== Homo sapiens C18orf32 (UPF0729 protein C18orf32) ==

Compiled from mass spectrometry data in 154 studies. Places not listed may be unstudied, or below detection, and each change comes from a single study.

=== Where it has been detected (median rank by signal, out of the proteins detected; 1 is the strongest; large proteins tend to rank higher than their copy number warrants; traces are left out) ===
* telencephalic organoids; rank 930 of 5900 (1 study)
* double-positive cells; rank 1400 of 5800 (1 study)
* neurons; rank 1400 of 5800 (1 study)
* NCI-H2030 cells; rank 1900 of 7900 (1 study)
* iPSC-derived dopaminergic neurons; rank 2300 of 8800 (1 study)
* embryoid bodies; rank 2100 of 7200 (1 study)
* foreskin fibroblasts; rank 2100 of 7200 (1 study)
* proximal tubular epithelial cells; rank 2100 of 6400 (1 study)
* iPSC-derived microglia; rank 2300 of 6500 (1 study)
* iPSC-derived neural cells; rank 2700 of 8300 (1 study)
* A431 cells; rank 2600 of 7900 (1 study)
* NBL-S cells; rank 2000 of 3900 (1 study)
* differentiated neural progenitor cells; rank 2500 of 5900 (1 study)
* 22Rv1 cells; rank 2600 of 6100 (2 studies, 2000 to 3300)
* mammary xenograft tumor (Homo sapiens with Mus musculus); rank 3000 of 8100 (1 study)
* GSC456 glioblastoma stem cells; rank 2900 of 7000 (1 study)
* MCF7 and T47D cells; rank 3000 of 7400 (1 study)
* monocytes; rank 1900 of 3000 (1 study)
* Hs 578T cells; rank 2700 of 5800 (1 study)
* neutrophils; rank 2200 of 3800 (2 studies, 1300 to 3100)
* iPSC-derived midbrain dopaminergic neurons; rank 3000 of 6800 (2 studies, 2200 to 3700)
* SH-SY5Y cells; rank 3500 of 8900 (6 studies, 1800 to 5600)
* N/TERT-1 keratinocytes; rank 3100 of 6900 (1 study)
* mesenchymal stem cells; rank 3000 of 6300 (1 study)
* IMR-90 cells; rank 3300 of 7500 (1 study)
* valve interstitial cells; rank 3300 of 7600 (1 study)
* mesangial cells; rank 3400 of 6800 (1 study)
* bone marrow plasma cells; rank 3200 of 5900 (1 study)
* iPSC-derived astrocytes (Homo sapiens with JC polyomavirus); rank 3600 of 7600 (1 study)
* soleus muscle; rank 3200 of 5800 (1 study)
* NCI-H1975 cells; rank 3700 of 7900 (1 study)
* neural progenitor cells; rank 3400 of 6700 (2 studies, 1800 to 5000)
* iPSC-derived neuronal cells; rank 3700 of 7600 (1 study)
* A673 cells; rank 3400 of 6300 (1 study)
* MEL202 R625G-DEG cells; rank 3800 of 7900 (1 study)
* ARPE-19 cells; rank 4000 of 8300 (1 study)
* synovial membrane; rank 3700 of 7000 (1 study)
* retinal pigment epithelium; rank 3900 of 7100 (1 study)
* HT-29 cells; rank 3800 of 6800 (1 study)
* leukemic stem/progenitor cells; rank 4100 of 7800 (1 study)
* liver; rank 3400 of 5400 (2 studies, 2800 to 4000)
* monocyte-derived macrophages; rank 3300 of 5000 (2 studies, 2900 to 3800)
* HCT116 cells; rank 4200 of 7800 (5 studies, 3300 to 5100)
* liver spheroids; rank 3700 of 5900 (1 study)
* MDA-MB-231 cells; rank 4200 of 7700 (3 studies, 4100 to 6400)
* HPAF-II cells; rank 3400 of 4900 (1 study)
* NCI-H929 cells; rank 4500 of 8500 (1 study)
* renal proximal tubular epithelial cells; rank 3900 of 6400 (1 study)
* kidney tubular epithelial cells; rank 4700 of 9200 (1 study)
* T-ALL cells; rank 4300 of 7500 (1 study)
* A549 cells (Homo sapiens with Influenza A virus); rank 4600 of 8800 (2 studies, 4100 to 5200)
* prostate cancer cells; rank 4800 of 9600 (1 study)
* LGG275 astrocytoma cells; rank 3600 of 5300 (1 study)
* HEK293 Flp-In cells; rank 4600 of 8400 (1 study)
* MDA-MB-468 cells; rank 4200 of 6700 (1 study)
* testis; rank 3800 of 5700 (1 study)
* SK-MEL-2 cells; rank 4600 of 8000 (1 study)
* A549 cells; rank 4400 of 7400 (6 studies, 3800 to 4900)
* cerebral cortex; rank 4100 of 6200 (2 studies, 3500 to 4600)
* renal proximal tubular epithelial cells (Homo sapiens with BK polyomavirus); rank 4200 of 6400 (1 study)
* BLM cells; rank 4600 of 7700 (1 study)
* LS174T cells; rank 4100 of 6000 (1 study)
* trophectoderm-like cells; rank 4900 of 8600 (1 study)
* embryonic stem cells; rank 5100 of 9300 (2 studies, 4700 to 5600)
* HEK293 cells; rank 4600 of 7300 (4 studies, 4400 to 5700)
* Jurkat cells; rank 4600 of 7500 (5 studies, 3400 to 4900)
* OCI-Ly1 cells; rank 4800 of 7900 (1 study)
* iPSC-derived cardiomyocytes; rank 5000 of 8500 (2 studies, 2700 to 7200)
* intestinal organoid monolayers (Homo sapiens with microbial community); rank 4300 of 6300 (1 study)
* peripheral blood mononuclear cells; rank 4400 of 6600 (1 study)
* HT-1080 cells; rank 5100 of 8900 (1 study)
* K562 cells; rank 4700 of 7500 (5 studies, 2600 to 5200)
* WM239A cells; rank 4700 of 7200 (1 study)
* MCF7 cells; rank 5000 of 8200 (4 studies, 2600 to 6000)
* Calu-3 cells; rank 4800 of 7400 (2 studies, 4700 to 4800)
* induced neurons; rank 4900 of 7800 (2 studies, 4100 to 5800)
* LNCaP cells; rank 5300 of 8800 (1 study)
* 1BR3-hTERT cells; rank 4900 of 7400 (1 study)
* LS1034 cells; rank 5100 of 7900 (1 study)
* NALM-6 cells; rank 5200 of 8100 (1 study)
* fibroblasts (Homo sapiens with Murine respirovirus); rank 5000 of 7300 (1 study)
* PANC-1 cells; rank 5100 of 7800 (3 studies, 4500 to 5300)
* pancreatic neuroendocrine neoplasm; rank 4900 of 7000 (1 study)
* fibroblasts; rank 5000 of 7300 (1 study)
* gastric cancer cell lines; rank 5100 of 7500 (1 study)
* U937 cells; rank 5000 of 7300 (1 study)
* Calu-3 cells (Homo sapiens with Severe acute respiratory syndrome coronavirus 2); rank 5100 of 7400 (1 study)
* NCI-H660 cells; rank 5700 of 9500 (1 study)
* TT cells; rank 5300 of 8100 (1 study)
* BT-549 cells; rank 5200 of 7500 (1 study)
* head and neck squamous cell carcinoma tumor; rank 5800 of 9200 (1 study)
* SW480 cells; rank 5400 of 7900 (1 study)
* PC-3 cells; rank 5800 of 9000 (1 study)
* endothelial colony forming cells; rank 5600 of 8300 (1 study)
* T-REx-293 cells; rank 6000 of 8900 (1 study)
* Merkel cell carcinoma xenograft tumor (Homo sapiens with Mus musculus); rank 6600 of 11000 (1 study)
* SNU-C5 cells (Homo sapiens with Escherichia coli); rank 6100 of 9100 (1 study)
* lymphoma cell lines; rank 6200 of 9100 (1 study)

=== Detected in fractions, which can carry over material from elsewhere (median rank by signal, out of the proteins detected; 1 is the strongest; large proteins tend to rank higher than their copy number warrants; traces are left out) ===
* SUM159PT cells, lipid droplets; rank 72 of 620 (1 study)
* THP-1 macrophages, lipid droplets; rank 160 of 1600 (1 study)
* ARPE-19 cells, late endosomes; rank 460 of 2400 (1 study)
* IMR-90 cells, soluble fraction; rank 2000 of 7100 (1 study)

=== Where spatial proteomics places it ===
* endoplasmic reticulum, including peroxisome; HCC827 cells, NCI-H322 cells, U251 cells
* endoplasmic reticulum; HEK293 cells, iNeurons, A549 cells

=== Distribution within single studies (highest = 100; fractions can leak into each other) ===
* BT-549 cells 100, HCC1187 cells 90, HCC70 cells 84, LCC2 cells 77, down to HCC1937 cells 39
* SUM149PT cells 100, MCF7 cells 68, CAL-51 cells 64, T47D cells 62, down to BT-20 cells 39
* KARPAS-45 cells 100, HPB-ALL cells 100, COG-LL-332h cells 93, Jurkat cells 86, down to PEER cells 34
* NCI-H2030 cells 100, NCI-H1975 cells 69, A431 cells 57, MCF7 cells 57, down to K562 cells 33

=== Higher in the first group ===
* 22Rv1 prostate cancer cells vs benign RWPE-1 cells, both in MEM, in human 22Rv1 prostate cancer cells vs human RWPE-1 benign prostate epithelial cells: quantified only in 22Rv1 (n=3)
* IFN-beta deltaS13 10x vs mock, in human A549 lung epithelial cells carrying an ISG15-promoter Renilla reporter (AIR cells): quantified only in dS13 IFNb 10x (n=3)
* 3D culture vs 2D adherent culture, control shGFP cells, in human A673 Ewing sarcoma cells: 1.3x (n=3)
* osteogenic induction for 14 days vs growth medium (day 0), mock control cells, in human ASC/TERT1 adipose-derived mesenchymal stem cells carrying an empty vector: 4.7x (n=3)
* EBV infection (2 days) vs uninfected, in primary B cells isolated from human peripheral blood and cultured: 1.5x (n=3)
* EBV infection (7 days) vs uninfected, in primary B cells isolated from human peripheral blood and cultured: 1.5x (n=3)
* EBV infection (14 days) vs uninfected, in primary B cells isolated from human peripheral blood and cultured: 1.8x (n=3)
* EBV infection (28 days) vs uninfected, in primary B cells isolated from human peripheral blood and cultured: 2.2x (n=3)
* STM METTL3 inhibitor vs DMSO, in cultured human cells: 2.1x (n=4)
* YRDC knockdown vs control knockdown, both in high threonine medium, in human GSC456 glioblastoma stem cells: 1.3x (n=4)
* BRG1 knockout after 8 months vs early time point, in human HCT116 colorectal cancer cells: 1.9x (n=2)
* auxin-induced UPF1 depletion (24 h) vs DMSO, in human HCT116 cells with auxin-inducible degron-tagged UPF1: 1.5x (n=4)
* abasic-modified miR-34a vs negative control siRNA, in human HEK293T cells: 1.4x (n=5)
* MARCHF6 knockout vs non-targeting control, in human HEK293T cells: 1.6x (n=3)
* 14 days on 2D polystyrene vs day 0, in CD34-positive hematopoietic stem cells from mobilized peripheral blood of healthy donors, expanded in vitro: 1.8x (n=4)
* 14 days on 3D PDMS scaffolds vs day 0, in CD34-positive hematopoietic stem cells from mobilized peripheral blood of healthy donors, expanded in vitro: 2.1x (n=4)
* RSL3 vs vehicle (DMSO), in human HT-1080 fibrosarcoma cells: 1.6x (n=3)
* MERS-CoV infection (24 h) vs mock, in human Huh7 hepatoma cells: 1.6x (n=3)
* replicative senescent vs proliferative, in total lysate of human IMR90 lung fibroblasts: 1.6x (n=4)
* Inflachromene (5 days) vs untreated, in proliferative early-passage human IMR90 lung fibroblasts: quantified only in Inflachromene (n=3)
* hydrogen peroxide (2 h, lysed 24 h later) vs untreated, in proliferative early-passage human IMR90 lung fibroblasts: 1.5x (n=3)
* FAM134A/B/C, TEX264 and CCPG1 quintuple knockout vs wild type, in day-12 induced neurons derived from human H9 embryonic stem cells: 1.4x (n=3)
* day 4 of differentiation vs day 0 iPSCs, in human Ff-I01 iPSCs differentiated into hepatocyte-like cells in 2D culture: 3.4x (n=2)
* day 7 of differentiation vs day 0 iPSCs, in human Ff-I01 iPSCs differentiated into hepatocyte-like cells in 2D culture: 4.7x (n=3)
* day 9 of differentiation vs day 0 iPSCs, in human Ff-I01 iPSCs differentiated into hepatocyte-like cells in 2D culture: 3.9x (n=3)
* day 11 of differentiation vs day 0 iPSCs, in human Ff-I01 iPSCs differentiated into hepatocyte-like cells in 2D culture: 3.1x (n=3); this study has 3 more such comparisons
* ATP6V1E1 knockdown vs non-targeting control, in lysosomes isolated by Lyso-IP from human K562 CRISPRi cells (total lysosomal extract): 1.3x (n=3)
* LNCaP prostate cancer cells vs benign RWPE-1 cells, both in MEM, in human LNCaP prostate cancer cells vs human RWPE-1 benign prostate epithelial cells: quantified only in LNCaP (n=3)
* day 15 of differentiation vs day 0, wild type, in human LUHMES cells differentiated towards neurons in culture: 3.8x (n=3)
* tamoxifen-resistant (TAMR) cells with 4-hydroxytamoxifen vs parental cells in normal medium, in human MCF7 breast cancer cells: 1.6x (n=3)
* CD44 siRNA knockdown vs control, in human MDA-MB-231 breast cancer cells: 1.3x (n=3)
* palbociclib (7 days) vs DMSO, in serum-containing medium, in human MDA-MB-231 breast cancer cells: 1.6x (n=2)
* palbociclib (7 days) vs DMSO, serum-free medium for the last 24 h, in human MDA-MB-231 breast cancer cells: 1.4x (n=3)
* radioresistant vs parental (radiosensitive), in human MDA-MB-231 triple-negative breast cancer cells: 1.9x (n=3)
* CDS2 knockout vs control sgRNA, in human NCI-H2030 lung cancer cells: 1.8x (n=4)
* doxycycline-induced CDS2 knockout vs DMSO vehicle, in human OMM2.5 uveal melanoma cells expressing Cas9 with a doxycycline-inducible CDS2 sgRNA: 1.3x (n=3)
* vvDD-IL2 vaccinia virus infection vs mock, in human PANC-1 pancreatic carcinoma cells: 1.5x (n=4)
* day 59 duct-like organoids vs day 13 pancreatic progenitors, in pancreatic cells differentiated in vitro from human embryonic stem cell line HUES8: 1.4x (n=3)
* day 3 vs day 0 of neuronal induction, 2D culture, in human ReNcell neural stem cells differentiated into neurons: 2.3x (n=2)
* day 8 vs day 0 of neuronal induction, 2D culture, in human ReNcell neural stem cells differentiated into neurons: 3x (n=2)
* day 18 vs day 0 of neuronal induction, 2D culture, in human ReNcell neural stem cells differentiated into neurons: 2.5x (n=2)
* day 3 vs day 0 of neuronal induction, 3D culture, in human ReNcell neural stem cells differentiated into neurons: 1.6x (n=2); this study has 2 more such comparisons
* CTCF degradation by IAA (24 h) vs untreated, in human SEM B-cell acute lymphoblastic leukemia cells carrying an auxin-inducible degron on CTCF: 1.4x (n=3)
* CTCF degradation by IAA (48 h) vs untreated, in human SEM B-cell acute lymphoblastic leukemia cells carrying an auxin-inducible degron on CTCF: 1.8x (n=3)
* 10 µM TBBPA vs DMSO (8 days), in in vitro differentiated human SGBS adipocytes: 1.6x (n=4)
* 10 µM TBBPS vs DMSO (8 days), in in vitro differentiated human SGBS adipocytes: 2x (n=4)
* 10 µM TCBPA vs DMSO (8 days), in in vitro differentiated human SGBS adipocytes: 1.6x (n=4)
* 10 µM TCBPS vs DMSO (8 days), in in vitro differentiated human SGBS adipocytes: 1.6x (n=4)
* retinoic acid in 10% FBS for 6 days vs undifferentiated, in human SH-SY5Y neuroblastoma cells: quantified only in high RA d6 (n=3)
* retinoic acid then retinoic acid plus TPA in 10% FBS for 6 days vs undifferentiated, in human SH-SY5Y neuroblastoma cells: quantified only in high RA/TPA d6 (n=3)
* differentiation for 10 days vs undifferentiated, wild type, in human SH-SY5Y neuroblastoma cells: 2.5x (n=3)
* day 60 vs day 40, in intact dorsal forebrain-enriched telencephalic organoids grown from human H9 embryonic stem cells: 1.4x (n=3)
* prostratin vs untreated, in human U1 promonocytic cells latently infected with HIV-1: 1.5x (n=3)
* DON vs untreated, in human U1 promonocytic cells latently infected with HIV-1: 1.6x (n=3)
* DON plus prostratin vs untreated, in human U1 promonocytic cells latently infected with HIV-1: 1.6x (n=3)
* TBXT-inhibiting DARPin D4 vs control DARPin E3_5, both with IGFBP3 knockout, in human UM-Chor1 chordoma cells expressing Cas9: 1.5x (n=3)

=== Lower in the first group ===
* Torin vs DMSO, in cultured human cells (FamC set): 1.3x (n=4)
* Torin vs DMSO, in cultured human cells (FamB set): 1.4x (n=4)
* FBL knockdown vs scrambled control, 48 h, in cultured human cells: 1.7x (n=3)
* BI03058451 (1 µM, 24 h) vs DMSO, in human HEK293 cells: 1.5x (n=3)
* cycloheximide (100 µg/ml, 24 h) vs DMSO, in human HEK293 cells: 1.4x (n=3)
* CC-885 (1 µM, 24 h) vs DMSO, in human HEK293 cells: 1.4x (n=3)
* chronic BRAF-inhibitor resistant vs parental, both DMSO-treated, in human K029A melanoma cells: 1.6x (n=3)
* PUM2 siRNA vs non-targeting siRNA, in human KGN granulosa tumor cells: 2x (n=3)
* differentiation day 3 (72 h) vs proliferating myoblasts (day -1), in immortalized human KM155C25 skeletal muscle satellite cells: 1.5x (n=3)
* differentiation day 4 (96 h) vs proliferating myoblasts (day -1), in immortalized human KM155C25 skeletal muscle satellite cells: 1.6x (n=3)
* SW620 vs SW480 cells, in human SW620 colorectal adenocarcinoma cells vs human SW480 colorectal adenocarcinoma cells: 1.4x (n=3)

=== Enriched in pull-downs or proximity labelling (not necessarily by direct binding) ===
* ZDHHC15(Y184G) vs wild-type ZDHHC15, both labelled with 20-cPr probe, in probe-labelled, click-enriched proteins from human PANC-1 cells overexpressing ZDHHC15: quantified only in Y184G mutant (n=4)
* ZDHHC20(Y181G) vs wild-type ZDHHC20, both labelled with 18-Bz probe, in probe-labelled, click-enriched proteins from human PANC-1 cells overexpressing ZDHHC20: quantified only in Y181G mutant (n=4)
* OB-b3 probe (1 µM) vs null probe (20 µM), in biotin-azide Neutravidin pull-downs of photo-crosslinked probe-labelled proteins from human SJSA-1 cells: quantified only in OB-b3 probe (n=4)
* OP-1 probe (10 µM) vs null probe (20 µM), in biotin-azide Neutravidin pull-downs of photo-crosslinked probe-labelled proteins from human SJSA-1 cells: quantified only in OP-1 probe (n=4)

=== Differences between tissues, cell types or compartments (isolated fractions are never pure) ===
* membrane/organelle fraction vs cytosol, resting cells, in Homo sapiens CD4+ T cells: 6.6x higher (n=3)
* foreskin fibroblasts vs H9 embryonic stem cells, in Homo sapiens: 1.4x higher (n=3)
* foreskin fibroblasts vs HS980 embryonic stem cells, in Homo sapiens: 1.3x higher (n=3)
* hSYN1::dTomato+ neurons vs SOX2::EGFP+ progenitors at day 40, in Homo sapiens: 1.4x higher (n=3)
* hSYN1::dTomato+ neurons vs SOX2::EGFP+ progenitors at day 60, in Homo sapiens: 1.6x higher (n=3)
* hSYN1::dTomato+ neurons vs SOX2::EGFP+ progenitors at day 90, in Homo sapiens: 1.3x higher (n=3)
* RKO cells vs iPSCs, in Homo sapiens: 2.8x lower (n=3)